Caenorhabditis elegans CaDmium Responsive (cdr-6)

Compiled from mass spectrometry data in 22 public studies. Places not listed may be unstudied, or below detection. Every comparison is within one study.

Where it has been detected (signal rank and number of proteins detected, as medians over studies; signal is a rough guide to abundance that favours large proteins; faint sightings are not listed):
• larva	rank 960 of 3300 (1 study)
• intestine	rank 780 of 2100 (1 study)
• dauer larva	rank 990 of 3100 (1 study)
• L4 larva	rank 880 of 1700 (1 study)
• whole body	rank 1700 of 4900 (4 studies, 840 to 1800)
• whole organism	rank 1700 of 4100 (6 studies, 750 to 2300)
• adult worm	rank 1300 of 2100 (1 study)
• whole animal	rank 2300 of 5500 (2 studies, 1700 to 2900)
• young adult	rank 2500 of 5200 (2 studies, 2300 to 2800)

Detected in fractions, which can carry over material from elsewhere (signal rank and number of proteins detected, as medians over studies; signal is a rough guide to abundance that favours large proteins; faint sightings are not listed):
• whole animal, polysomes	rank 730 of 2900 (1 study)

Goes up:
• single whole adult Caenorhabditis elegans worms | adult day 5 vs adult day 1 | 1.6-fold (n=11)
• insoluble fraction of lysate from non-synchronized hsp-17 deletion Caenorhabditis elegans heated at 37 °C | added Hsp16.2 vs no added chaperone | 3.5-fold (n=4)
• insoluble fraction of lysate from non-synchronized hsp-17 deletion Caenorhabditis elegans heated at 37 °C | added Sip1 vs no added chaperone | 4.9-fold (n=4)
• whole adult C. elegans worms | daf-2(e1370) vs wild type, both at day 15 of adulthood | 1.9-fold (n=4)

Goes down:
• single whole adult Caenorhabditis elegans worms | adult day 10 vs adult day 1 | 1.5-fold (n=10)
• single whole adult Caenorhabditis elegans worms | adult day 10 vs adult day 5 | 2.5-fold (n=10)
• whole L1 larvae of Caenorhabditis elegans (wild type N2) | UV-B (60 mJ/cm2, 6 h) vs mock treatment | 1.6-fold (n=5)
• whole L1 larvae of Caenorhabditis elegans lin-52(n771) mutants | UV-B (60 mJ/cm2, 6 h) vs mock treatment | 1.5-fold (n=5)
• insoluble protein aggregates from Caenorhabditis elegans | day 6 vs day 0, wild type | 1.8-fold (n=3)
• soluble fraction of lysate from non-synchronized hsp-17 deletion Caenorhabditis elegans heated at 37 °C | added Sip1 vs no added chaperone | 2.1-fold (n=4)
• whole adult Caenorhabditis elegans worms fed E. coli HT115 | tif-1A RNAi vs control RNAi at adult day 12 | 1.7-fold (n=5)
• whole adult Caenorhabditis elegans worms fed E. coli HT115 | ncl-1 RNAi vs control RNAi at adult day 12 | 1.7-fold (n=5)
• whole 4-day-old adult Caenorhabditis elegans EG1285 unc-47p::GFP GABAergic reporter worms | 200 µg/mL silica nanoparticles vs water mock control | 2.4-fold (n=6)

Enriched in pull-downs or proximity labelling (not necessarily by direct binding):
• streptavidin pull-downs of biotinylated proteins from whole L4/young adult Caenorhabditis elegans MP3 strain | SUTU-7::TurboID pull-down vs SEC-61.B TurboID control | quantified only in SUTU-7 bait (n=3)
• streptavidin pull-downs of biotinylated proteins from whole L4/young adult Caenorhabditis elegans MP3 strain | SUTU-7::TurboID pull-down in maco-1 mutant vs SEC-61.B TurboID control | quantified only in SUTU-7 in maco-1 mutant (n=3)

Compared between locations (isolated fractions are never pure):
• Caenorhabditis elegans | gonad vs intestine, single-worm tissue | 19-fold lower (n=6)
• Caenorhabditis elegans | gonad vs intestine, tissue pooled from five worms | 32-fold lower (n=4)
• Caenorhabditis elegans | gonad vs intestine | quantified only in intestine (n=3)